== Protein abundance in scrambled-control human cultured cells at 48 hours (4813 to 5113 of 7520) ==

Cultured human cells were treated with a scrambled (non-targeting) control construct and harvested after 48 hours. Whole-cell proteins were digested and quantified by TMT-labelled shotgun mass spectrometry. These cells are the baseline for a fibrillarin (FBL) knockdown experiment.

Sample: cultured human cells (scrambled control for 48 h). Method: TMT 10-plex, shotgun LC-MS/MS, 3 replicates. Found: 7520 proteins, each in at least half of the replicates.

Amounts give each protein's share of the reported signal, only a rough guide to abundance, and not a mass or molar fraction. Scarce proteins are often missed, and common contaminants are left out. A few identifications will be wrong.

Symbol,Abundance (ppm)
TECPR2,6.6
CEBPB,6.6
IGF1R,6.6
CIAO2A,6.6
GJA1,6.6
ETS1,6.6
RBCK1,6.6
IER3IP1,6.6
CRBN,6.6
PEDS1,6.6
DNAAF2,6.6
HOOK2,6.6
NUDT14,6.6
ANAPC4,6.6
SOX9,6.6
RIC8B,6.6
ANKS1A,6.6
COX16,6.6
UIMC1,6.6
ERF,6.6
RERE,6.5
ARHGAP23,6.5
MTCL2,6.5
PTEN,6.5
CENPB,6.5
IFRD1,6.5
NGDN,6.5
SLC9A1,6.5
ECT2,6.5
ZCCHC17,6.5
NFIX,6.5
OCLN,6.5
COX20,6.5
XPC,6.5
ERGIC2,6.5
CYBRD1,6.5
RNF121,6.5
TTI2,6.5
ARID2,6.4
MRPL48,6.4
DGCR8,6.4
ZBTB11,6.4
NDUFS5,6.4
CTIF,6.4
TIMM17B,6.4
PHF8,6.4
EMB,6.4
NDFIP2,6.4
TEX30,6.4
CTDSP1,6.4
ZNFX1,6.3
DHRS1,6.3
PSMB10,6.3
WASHC3,6.3
OSMR,6.3
CNPY2,6.3
NKTR,6.3
RNF41,6.3
NFIB,6.3
RBMX2,6.3
FKRP,6.3
CDCA3,6.3
KAT8,6.3
GTF2E2,6.3
IGFBP4,6.3
MAK16,6.3
DAG1,6.3
IRS1,6.3
BRAT1,6.3
AVEN,6.3
TBCEL,6.3
FBXO7,6.3
DVL3,6.2
SDC2,6.2
RUBCN,6.2
LAPTM5,6.2
CXXC1,6.2
IRAK1,6.2
OTUD7B,6.2
MIOS,6.2
MAN2A2,6.2
UNK,6.2
RASA2,6.2
SDHAF2,6.2
COL5A1,6.2
SPIRE1,6.2
EVI5,6.2
ITGA1,6.2
EXOC6,6.2
B3GAT3,6.2
THG1L,6.2
BAG5,6.2
OSBP2,6.2
ELF1,6.2
LIFR,6.2
TRIM3,6.2
MYLK,6.1
UNG,6.1
TTC28,6.1
EIF2AK4,6.1
GET1,6.1
METTL26,6.1
NMT2,6.1
OVCA2,6.1
TARBP2,6.1
ST3GAL6,6.1
PIKFYVE,6.1
DUSP7,6.1
ACTR5,6.1
DNAJC16,6.1
STAP2,6.1
MFF,6.1
CRY1,6.1
ANK3,6.1
SH2B3,6
SMARCD2,6
ATG13,6
TYSND1,6
MTMR6,6
PRPF39,6
CKAP2L,6
OPLAH,6
TLE3,6
CHIC1,6
PPP1R37,6
PDLIM2,6
EIF4ENIF1,6
BUD23,6
GALNT3,6
FBXW9,6
MMGT1,6
KANK1,6
TDRD3,5.9
L3HYPDH,5.9
NDUFA5,5.9
RSRC1,5.9
TMED3,5.9
MINDY3,5.9
FN1,5.9
OSBPL11,5.9
IFT25,5.9
TRAPPC4,5.9
MFN1,5.9
ULBP2,5.9
TOR1B,5.9
CYBC1,5.9
TPP1,5.9
ERCC6,5.9
TMEM132A,5.9
BBX,5.9
PRMT9,5.9
CD58,5.9
PHYHD1,5.8
IQSEC2,5.8
EPB41,5.8
TNRC6A,5.8
MAU2,5.8
BRD1,5.8
GNA15,5.8
PDZD11,5.8
POLA2,5.8
RNF149,5.8
IBTK,5.8
CCNYL1,5.8
GCFC2,5.8
BACH1,5.8
KATNB1,5.8
PGGT1B,5.8
ZNF101,5.8
HMG20A,5.7
PTRHD1,5.7
CHTOP,5.7
SLC30A5,5.7
GPATCH1,5.7
TOM1L1,5.7
TSPYL1,5.7
AARS2,5.7
CARD19,5.7
CEP85,5.7
SMARCAL1,5.7
SLC30A9,5.7
TMEM65,5.7
OTUD1,5.7
AKAP1,5.7
NOP9,5.7
MIS18BP1,5.7
NAV2,5.7
WDR45,5.7
MACROD1,5.6
ECM1,5.6
KBTBD2,5.6
HDHD2,5.6
ASXL1,5.6
SURF2,5.6
RRAGA,5.6
NDUFB8,5.6
POGLUT1,5.6
WDR70,5.6
DIP2A,5.6
MRPL23,5.6
BSCL2,5.6
COA3,5.6
SMC6,5.6
FADS3,5.6
EIF1AD,5.6
ANAPC2,5.6
C2CD5,5.6
NAT14,5.6
PRR12,5.6
MPG,5.6
RMC1,5.6
NAT1,5.6
ZNF462,5.6
SNX33,5.6
MVD,5.6
BAK1,5.6
MRPS6,5.6
APC,5.6
CRYL1,5.5
PPFIBP2,5.5
GRAMD2B,5.5
ADA,5.5
UBXN6,5.5
KCTD3,5.5
CRELD1,5.5
IMP4,5.5
CHCHD6,5.5
SMAP2,5.5
ZEB1,5.5
CDC42EP1,5.5
PRKCQ,5.5
CNK3/IPCEF1,5.5
QSER1,5.4
MAN1A2,5.4
BRCC3,5.4
DPCD,5.4
SIK3,5.4
YPEL5,5.4
FZD1,5.4
INTS5,5.4
EZH1,5.4
QRSL1,5.4
SPTLC3,5.4
TTC5,5.4
ESS2,5.4
ALDH5A1,5.4
ICA1,5.4
BIRC2,5.4
SGPP1,5.3
KCT2,5.3
FAM114A1,5.3
ZNF48,5.3
ZNF629,5.3
ZNF286A,5.3
RHBDF1,5.3
RARS2,5.3
CCDC127,5.3
MRFAP1,5.3
SORBS2,5.3
MRPS10,5.3
DAB2,5.3
PPP2R3A,5.3
SHARPIN,5.3
DHX34,5.3
ACAD11,5.3
UBE2B,5.3
TFCP2,5.3
NR2F6,5.3
TNC,5.3
HNMT,5.3
PHF14,5.3
MSMO1,5.3
NFATC2IP,5.2
ERI3,5.2
STK11IP,5.2
NDUFV3,5.2
IFT74,5.2
MIX23,5.2
PMM1,5.2
ABL2,5.2
PDE6D,5.2
PARP12,5.2
LIX1L,5.2
PEG10,5.2
TMEM115,5.2
MIF4GD,5.2
CCDC9B,5.2
TMEM104,5.2
VAMP4,5.2
NME3,5.2
KHNYN,5.2
PARP10,5.2
CTU1,5.2
MIPEP,5.1
PDE4DIP,5.1
DEF6,5.1
TEAD3,5.1
APOL2,5.1
IBA57,5.1
RUNX1,5.1
RBM15B,5.1